# A9UK01 (Rho GTPase activating protein) in Homo sapiens

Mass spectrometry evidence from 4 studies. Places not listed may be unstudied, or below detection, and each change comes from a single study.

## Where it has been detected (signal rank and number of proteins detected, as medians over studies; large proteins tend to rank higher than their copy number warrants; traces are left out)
gingival fibroblasts (Homo sapiens with Human alphaherpesvirus 1); #1000 of 5200 (1 study)
coronary artery smooth muscle cells; #2300 of 3600 (2 studies, 2200 to 2400)
craniopharyngioma; #2900 of 5300 (1 study)